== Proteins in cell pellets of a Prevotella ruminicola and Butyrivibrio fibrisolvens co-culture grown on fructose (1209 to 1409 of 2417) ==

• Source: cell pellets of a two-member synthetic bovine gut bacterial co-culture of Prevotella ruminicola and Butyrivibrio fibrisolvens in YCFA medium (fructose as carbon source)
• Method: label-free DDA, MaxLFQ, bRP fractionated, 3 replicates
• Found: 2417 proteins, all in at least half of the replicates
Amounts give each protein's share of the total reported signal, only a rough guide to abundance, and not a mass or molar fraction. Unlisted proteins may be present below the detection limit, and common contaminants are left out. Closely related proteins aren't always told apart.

WP_143040171.1 (hypothetical protein) from Prevotella ruminicola: 100 ppm; SHH84405.1 (lactoylglutathione lyase) from Butyrivibrio fibrisolvens: 100 ppm; WP_013064667.1 (proline--tRNA ligase): 100 ppm; WP_013063839.1 (valine--tRNA ligase) from Prevotella ruminicola: 100 ppm; WP_041385626.1 (D-2-hydroxyacid dehydrogenase): 100 ppm; WP_013063811.1 (2-oxoglutarate ferredoxin oxidoreductase subunit gamma): 100 ppm; WP_013063546.1 (ParB/RepB/Spo0J family partition protein): 100 ppm; SHI17719.1 (histidinol-phosphate aminotransferase) from Butyrivibrio fibrisolvens: 100 ppm; WP_041385468.1 (ATP-dependent Clp endopeptidase proteolytic subunit ClpP) from Prevotella ruminicola: 100 ppm; WP_013063246.1 (VWA domain-containing protein) from Prevotella ruminicola: 100 ppm; WP_013063553.1 (polysaccharide biosynthesis protein) from Prevotella ruminicola: 100 ppm; WP_013064960.1 (serine protease) from Prevotella ruminicola: 100 ppm; WP_013064398.1 (zinc-binding alcohol dehydrogenase family protein) from Prevotella ruminicola: 100 ppm; WP_041385890.1 (leucine-rich repeat protein) from Prevotella ruminicola: 100 ppm; SHI97882.1 (penicillin-binding protein 1A) from Butyrivibrio fibrisolvens: 100 ppm; SHH48616.1 (5'-deoxynucleotidase) from Butyrivibrio fibrisolvens: 100 ppm; SHH69564.1 (multiple sugar transport system substrate-binding protein) from Butyrivibrio fibrisolvens: 100 ppm; SHH68075.1 (3'-5' exoribonuclease) from Butyrivibrio fibrisolvens: 100 ppm; WP_013063907.1 (NAD(P)/FAD-dependent oxidoreductase) from Prevotella ruminicola: 100 ppm; SHI29492.1 (raffinose/stachyose/melibiose transport system substrate-binding protein) from Butyrivibrio fibrisolvens: 100 ppm; WP_013063326.1 (cell division protein ZapA): 100 ppm; WP_041386912.1 (RagB/SusD family nutrient uptake outer membrane protein) from Prevotella ruminicola: 100 ppm; recA (Protein RecA) from Xylanibacter ruminicola: 100 ppm.
SHI23039.1 (peptidoglycan glycosyltransferase) from Butyrivibrio fibrisolvens: 100 ppm; WP_013065653.1 (RagB/SusD family nutrient uptake outer membrane protein) from Prevotella ruminicola: 100 ppm; SHI04039.1 (N-acylneuraminate cytidylyltransferase) from Butyrivibrio fibrisolvens: 100 ppm; SHI58950.1 (Ribosomal protein L7Ae) from Butyrivibrio fibrisolvens: 100 ppm; SHI26117.1 (Signal transduction histidine kinase) from Butyrivibrio fibrisolvens: 100 ppm; WP_013064916.1 (ATP-binding cassette domain-containing protein): 100 ppm; SHI25388.1 (peptide chain release factor 1) from Butyrivibrio fibrisolvens: 100 ppm; SHI03064.1 (Glycosyl transferase family 2) from Butyrivibrio fibrisolvens: 100 ppm; SHJ06799.1 (hypothetical protein SAMN02745229_04052) from Butyrivibrio fibrisolvens: 100 ppm; SHI15396.1 (flagellar biosynthesis protein FlhF) from Butyrivibrio fibrisolvens: 99 ppm; WP_013064282.1 (thiol protease/hemagglutinin prtT) from Prevotella ruminicola: 99 ppm; SHI11831.1 (hydrogenase nickel incorporation protein HypB) from Butyrivibrio fibrisolvens: 99 ppm; WP_013063851.1 (histidine--tRNA ligase) from Prevotella ruminicola: 99 ppm; SHI21824.1 (L-amino acid N-acyltransferase YncA) from Butyrivibrio fibrisolvens: 99 ppm; WP_013065348.1 (NADH-quinone oxidoreductase subunit B) from Prevotella ruminicola: 99 ppm; WP_013065115.1 (glucose-1-phosphate thymidylyltransferase RfbA) from Prevotella ruminicola: 99 ppm; SHI13950.1 ([FeFe] hydrogenase, group B1/B3) from Butyrivibrio fibrisolvens: 99 ppm; SHI03214.1 (beta-1,4-mannosyl-glycoprotein beta-1,4-N-acetylglucosaminyltransferase) from Butyrivibrio fibrisolvens: 99 ppm; SHI99591.1 (5'-nucleotidase) from Butyrivibrio fibrisolvens: 99 ppm; SHI15358.1 (two-component system, chemotaxis family, sensor kinase CheA) from Butyrivibrio fibrisolvens: 99 ppm; WP_013065554.1 (arginine--tRNA ligase): 99 ppm; SHI04700.1 (zinc-ribbon domain-containing protein) from Butyrivibrio fibrisolvens: 99 ppm; SHH12371.1 (ABC-type glycerol-3-phosphate transport system, substrate-binding protein) from Butyrivibrio fibrisolvens: 98 ppm.
SHH48654.1 (L-threonine aldolase) from Butyrivibrio fibrisolvens: 98 ppm; SHI69635.1 (starch phosphorylase) from Butyrivibrio fibrisolvens: 98 ppm; SHI77737.1 (acetolactate synthase, small subunit) from Butyrivibrio fibrisolvens: 98 ppm; SHH13006.1 (TPR repeat) from Butyrivibrio fibrisolvens: 98 ppm; WP_013064296.1 (RIP metalloprotease RseP) from Prevotella ruminicola: 98 ppm; SHI46663.1 (Uncharacterized conserved protein YgiM, contains N-terminal SH3 domain, DUF1202 family) from Butyrivibrio fibrisolvens: 98 ppm; SHI95495.1 (amidophosphoribosyltransferase) from Butyrivibrio fibrisolvens: 98 ppm; WP_013063473.1 (alpha-galactosidase) from Prevotella ruminicola: 97 ppm; SHI59363.1 (peptide chain release factor 3) from Butyrivibrio fibrisolvens: 97 ppm; WP_041386080.1 (bifunctional 3,4-dihydroxy-2-butanone-4-phosphate synthase/GTP cyclohydrolase II) from Prevotella ruminicola: 97 ppm; SHI90332.1 (protein phosphatase) from Butyrivibrio fibrisolvens: 97 ppm; WP_143040151.1 (M15 family metallopeptidase) from Prevotella ruminicola: 97 ppm; SHH69940.1 (carboxynorspermidine decarboxylase) from Butyrivibrio fibrisolvens: 97 ppm; WP_013064754.1 (DUF4980 domain-containing protein) from Prevotella ruminicola: 97 ppm; WP_013065394.1 (histidine acid phosphatase family protein) from Prevotella ruminicola: 97 ppm; WP_013065271.1 (nucleotide exchange factor GrpE) from Prevotella ruminicola: 96 ppm; SHI15204.1 (cation-transporting ATPase E) from Butyrivibrio fibrisolvens: 96 ppm; SHJ06074.1 (rhamnosyltransferase) from Butyrivibrio fibrisolvens: 96 ppm; SHH70512.1 (L-arabinose isomerase) from Butyrivibrio fibrisolvens: 96 ppm; WP_091861064.1 (outer membrane protein assembly factor BamA): 96 ppm; WP_013063277.1 (translational GTPase TypA) from Prevotella ruminicola: 96 ppm; WP_013063224.1 (YfhO family protein) from Prevotella ruminicola: 96 ppm; WP_013063143.1 (hypothetical protein) from Prevotella ruminicola: 96 ppm.
SHI31401.1 (UDP-glucuronate 4-epimerase) from Butyrivibrio fibrisolvens: 96 ppm; SHJ04772.1 (ATP-dependent Lon protease) from Butyrivibrio fibrisolvens: 95 ppm; WP_041386085.1 (DUF853 family protein) from Prevotella ruminicola: 95 ppm; WP_013065464.1 (altronate dehydratase) from Prevotella ruminicola: 95 ppm; SHI84498.1 (4-hydroxy-3-methylbut-2-enyl diphosphate reductase) from Butyrivibrio fibrisolvens: 95 ppm; WP_013064845.1 (UDP-N-acetylmuramoyl-L-alanine--D-glutamate ligase): 95 ppm; WP_013063102.1 (hypothetical protein) from Prevotella ruminicola: 95 ppm; WP_013064290.1 (nucleoside phosphorylase): 95 ppm; WP_013063422.1 (aldo/keto reductase): 95 ppm; SHI15515.1 (chemotaxis protein MotA) from Butyrivibrio fibrisolvens: 95 ppm; SHI93876.1 (endoglucanase) from Butyrivibrio fibrisolvens: 95 ppm; SHJ06878.1 (Acetyltransferase (GNAT) family protein) from Butyrivibrio fibrisolvens: 95 ppm; WP_013064376.1 (glycoside hydrolase family 97 protein) from Prevotella ruminicola: 95 ppm; SHH66874.1 (Arginine/lysine/ornithine decarboxylase) from Butyrivibrio fibrisolvens: 95 ppm; WP_013065354.1 (16S rRNA (cytosine(1402)-N(4))-methyltransferase RsmH): 95 ppm; SHI24512.1 (phenylalanyl-tRNA synthetase, alpha subunit) from Butyrivibrio fibrisolvens: 94 ppm; SHI25459.1 (N-acetylglutamate kinase) from Butyrivibrio fibrisolvens: 94 ppm; WP_013065500.1 (GDP-mannose 4,6-dehydratase): 94 ppm; WP_013065670.1 (glucuronate isomerase): 94 ppm; WP_013065295.1 (OmpH family outer membrane protein) from Prevotella ruminicola: 94 ppm; SHI03398.1 (asparagine synthase (glutamine-hydrolysing)) from Butyrivibrio fibrisolvens: 94 ppm; SHI28057.1 (Macrophage migration inhibitory factor (MIF)) from Butyrivibrio fibrisolvens: 94 ppm; WP_013065074.1 (aspartate--tRNA ligase) from Prevotella ruminicola: 94 ppm.
WP_013064915.1 (hypothetical protein): 93 ppm; SHH41547.1 (FHA domain-containing protein) from Butyrivibrio fibrisolvens: 93 ppm; SHH66576.1 (4-deoxy-L-threo-5-hexosulose-uronate ketol-isomerase) from Butyrivibrio fibrisolvens: 93 ppm; WP_013063683.1 (flavodoxin family protein): 93 ppm; WP_013063857.1 (DUF4954 family protein): 93 ppm; SHI84330.1 (transcriptional regulator, TetR family) from Butyrivibrio fibrisolvens: 93 ppm; SHI20089.1 (thymidine kinase) from Butyrivibrio fibrisolvens: 93 ppm; WP_013064799.1 (surface protein) from Prevotella ruminicola: 93 ppm; WP_143040128.1 (DUF4842 domain-containing protein) from Prevotella ruminicola: 93 ppm; WP_013064233.1 (aspartate carbamoyltransferase): 92 ppm; WP_041386127.1 (efflux RND transporter periplasmic adaptor subunit) from Prevotella ruminicola: 92 ppm; WP_013064042.1 (TonB-dependent receptor) from Prevotella ruminicola: 92 ppm; WP_013063977.1 (formate C-acetyltransferase): 92 ppm; SHH43156.1 (Cobalamin synthesis protein cobW C-terminal domain-containing protein) from Butyrivibrio fibrisolvens: 92 ppm; SHH83645.1 (polyphosphate kinase) from Butyrivibrio fibrisolvens: 92 ppm; WP_013063458.1 (hypothetical protein): 92 ppm; SHI98268.1 (GTP-binding protein) from Butyrivibrio fibrisolvens: 92 ppm; SHH94044.1 (probable phosphoglycerate mutase) from Butyrivibrio fibrisolvens: 91 ppm; SHI21763.1 (enolase) from Butyrivibrio fibrisolvens: 91 ppm; SHI93411.1 (Glycosyl hydrolase family 67 N-terminus) from Butyrivibrio fibrisolvens: 91 ppm; WP_013063098.1 (sugar transferase) from Prevotella ruminicola: 91 ppm; SHI35611.1 (multiple sugar transport system substrate-binding protein) from Butyrivibrio fibrisolvens: 91 ppm; WP_041386122.1 (esterase) from Prevotella ruminicola: 91 ppm.
WP_041385833.1 (septum formation protein Maf) from Prevotella ruminicola: 91 ppm; SHI75641.1 (transcriptional regulator, XRE family) from Butyrivibrio fibrisolvens: 90 ppm; SHH82946.1 (anthranilate synthase component 2) from Butyrivibrio fibrisolvens: 90 ppm; WP_036908833.1 (rhamnulose-1-phosphate aldolase): 89 ppm; WP_013063524.1 (prephenate dehydrogenase): 89 ppm; WP_013064592.1 (glutamine--fructose-6-phosphate transaminase (isomerizing)) from Prevotella ruminicola: 89 ppm; WP_013065265.1 (AhpC/TSA family protein) from Prevotella ruminicola: 89 ppm; SHI03957.1 (ABC-type multidrug transport system, ATPase and permease component) from Butyrivibrio fibrisolvens: 89 ppm; WP_013063493.1 (4-hydroxy-3-methylbut-2-enyl diphosphate reductase): 89 ppm; SHH04414.1 (alpha-N-arabinofuranosidase) from Butyrivibrio fibrisolvens: 89 ppm; WP_013063609.1 (SUMF1/EgtB/PvdO family nonheme iron enzyme): 88 ppm; WP_013064790.1 (2-C-methyl-D-erythritol 4-phosphate cytidylyltransferase) from Prevotella ruminicola: 88 ppm; SHI42288.1 (oligopeptide transport system ATP-binding protein) from Butyrivibrio fibrisolvens: 88 ppm; WP_013063195.1 (TonB-dependent receptor) from Prevotella ruminicola: 88 ppm; WP_013065124.1 (TonB-dependent receptor) from Prevotella ruminicola: 88 ppm; WP_013063565.1 (hypothetical protein) from Prevotella ruminicola: 88 ppm; SHI23138.1 (DNA gyrase subunit A) from Butyrivibrio fibrisolvens: 88 ppm; SHI11478.1 (Predicted transcriptional regulator) from Butyrivibrio fibrisolvens: 88 ppm; WP_013063959.1 (indolepyruvate ferredoxin oxidoreductase) from Prevotella ruminicola: 88 ppm; SHI28302.1 (Glycosyltransferase, GT2 family) from Butyrivibrio fibrisolvens: 88 ppm; WP_041386435.1 (tRNA (N6-isopentenyl adenosine(37)-C2)-methylthiotransferase MiaB) from Prevotella ruminicola: 88 ppm; WP_013065688.1 (LruC domain-containing protein) from Prevotella ruminicola: 87 ppm; WP_013063629.1 (diaminopimelate decarboxylase) from Prevotella ruminicola: 87 ppm.
WP_143010881.1 (hypothetical protein): 87 ppm; SHH94113.1 (tRNA pseudouridine38-40 synthase) from Butyrivibrio fibrisolvens: 87 ppm; SHH03364.1 (hypothetical protein SAMN02745229_00047) from Butyrivibrio fibrisolvens: 87 ppm; SHI18241.1 (Putative aminopeptidase FrvX) from Butyrivibrio fibrisolvens: 87 ppm; SHH68815.1 (3-methyl-2-oxobutanoate hydroxymethyltransferase) from Butyrivibrio fibrisolvens: 87 ppm; SHI23218.1 (imidazoleglycerol-phosphate dehydratase) from Butyrivibrio fibrisolvens: 87 ppm; SHI43585.1 (aconitate hydratase) from Butyrivibrio fibrisolvens: 87 ppm; SHI39675.1 (Formiminotetrahydrofolate cyclodeaminase) from Butyrivibrio fibrisolvens: 87 ppm; WP_013064606.1 (Mrp/NBP35 family ATP-binding protein) from Prevotella ruminicola: 86 ppm; SHI11772.1 from Butyrivibrio fibrisolvens: 86 ppm; SHJ01426.1 (polar amino acid transport system ATP-binding protein) from Butyrivibrio fibrisolvens: 86 ppm; WP_013063951.1 (hypothetical protein) from Prevotella ruminicola: 86 ppm; WP_013065606.1 (D-alanine--D-alanine ligase) from Prevotella ruminicola: 86 ppm; WP_143040159.1 (hypothetical protein) from Prevotella ruminicola: 86 ppm; WP_028907714.1 (PIN domain-containing protein) from Prevotella ruminicola: 86 ppm; SHI15166.1 (23S rRNA pseudouridine2604 synthase) from Butyrivibrio fibrisolvens: 85 ppm; WP_013064311.1 (shikimate dehydrogenase) from Prevotella ruminicola: 85 ppm; WP_013063976.1 (efflux RND transporter periplasmic adaptor subunit) from Prevotella ruminicola: 85 ppm; SHI52949.1 (HDIG domain-containing protein/prepilin-type processing-associated H-X9-DG domain-containing protein) from Butyrivibrio fibrisolvens: 85 ppm; SHI03142.1 (Radical SAM superfamily enzyme YgiQ, UPF0313 family) from Butyrivibrio fibrisolvens: 85 ppm; SHI99385.1 (hypothetical protein SAMN02745229_03947) from Butyrivibrio fibrisolvens: 85 ppm; SHJ04655.1 (Transglutaminase-like superfamily protein) from Butyrivibrio fibrisolvens: 85 ppm; SHH48863.1 (glycerol-3-phosphate dehydrogenase (NAD(P)+)) from Butyrivibrio fibrisolvens: 85 ppm.
SHI11967.1 (protein of unknown function) from Butyrivibrio fibrisolvens: 85 ppm; SHI12742.1 (Chromosome segregation protein Spo0J, contains ParB-like nuclease domain) from Butyrivibrio fibrisolvens: 85 ppm; SHI90616.1 (uridine kinase) from Butyrivibrio fibrisolvens: 85 ppm; SHJ09866.1 (exodeoxyribonuclease-3) from Butyrivibrio fibrisolvens: 85 ppm; WP_013063037.1 (FKBP-type peptidyl-prolyl cis-trans isomerase): 85 ppm; SHI82355.1 (Predicted phospholipase, patatin/cPLA2 family) from Butyrivibrio fibrisolvens: 85 ppm; SHH42638.1 (DNA polymerase I) from Butyrivibrio fibrisolvens: 85 ppm; SHH48091.1 (hypothetical protein SAMN02745229_00543) from Butyrivibrio fibrisolvens: 85 ppm; WP_013063637.1 (ROK family protein) from Prevotella ruminicola: 85 ppm; SHH68513.1 (fructokinase) from Butyrivibrio fibrisolvens: 85 ppm; SHI13530.1 (Helix-turn-helix) from Butyrivibrio fibrisolvens: 84 ppm; SHI03593.1 (Glycosyltransferase involved in cell wall bisynthesis) from Butyrivibrio fibrisolvens: 84 ppm; SHI96814.1 (chromosome partitioning protein) from Butyrivibrio fibrisolvens: 84 ppm; SHI56149.1 (ribosome-associated protein) from Butyrivibrio fibrisolvens: 84 ppm; SHH55648.1 (beta-glucosidase) from Butyrivibrio fibrisolvens: 84 ppm; WP_013065567.1 (permease) from Prevotella ruminicola: 84 ppm; WP_013064531.1 (4-hydroxy-tetrahydrodipicolinate reductase) from Prevotella ruminicola: 84 ppm; SHI43040.1 (putative aldouronate transport system substrate-binding protein) from Butyrivibrio fibrisolvens: 84 ppm; WP_013063885.1 (3'-5' exonuclease) from Prevotella ruminicola: 84 ppm; WP_041385857.1 (DUF4840 domain-containing protein): 84 ppm; SHI20349.1 (Capsular polysaccharide biosynthesis protein) from Butyrivibrio fibrisolvens: 84 ppm; WP_143040150.1 (M3 family metallopeptidase) from Prevotella ruminicola: 84 ppm; SHI84769.1 (electron transport complex protein RnfD) from Butyrivibrio fibrisolvens: 84 ppm.
WP_143010912.1 (hypothetical protein): 83 ppm; SHH92857.1 (hypothetical protein SAMN02745229_01197) from Butyrivibrio fibrisolvens: 83 ppm; SHI15235.1 (septum site-determining protein MinC) from Butyrivibrio fibrisolvens: 83 ppm; WP_013064033.1 (sugar transporter) from Prevotella ruminicola: 83 ppm; SHI15297.1 (RNA polymerase sigma factor for flagellar operon FliA) from Butyrivibrio fibrisolvens: 83 ppm; SHH94361.1 (nicotinamide-nucleotide amidase) from Butyrivibrio fibrisolvens: 83 ppm; SHJ01334.1 (tRNA-specific 2-thiouridylase) from Butyrivibrio fibrisolvens: 83 ppm; WP_013065412.1 (aminotransferase class I/II-fold pyridoxal phosphate-dependent enzyme) from Prevotella ruminicola: 83 ppm; WP_013063382.1 (hybrid sensor histidine kinase/response regulator): 83 ppm; WP_013063051.1 (polysaccharide biosynthesis tyrosine autokinase) from Prevotella ruminicola: 83 ppm; WP_009160995.1 (50S ribosomal protein L36): 83 ppm; WP_028907982.1 (porin): 82 ppm; WP_013065502.1 (DUF4975 domain-containing protein) from Prevotella ruminicola: 82 ppm; WP_013064131.1 (DUF3078 domain-containing protein) from Prevotella ruminicola: 82 ppm; SHI29135.1 (SH3 domain-containing protein) from Butyrivibrio fibrisolvens: 82 ppm; WP_013063601.1 (helix-turn-helix domain-containing protein): 82 ppm; SHH54163.1 (UDP-N-acetylmuramoylalanine--D-glutamate ligase) from Butyrivibrio fibrisolvens: 82 ppm.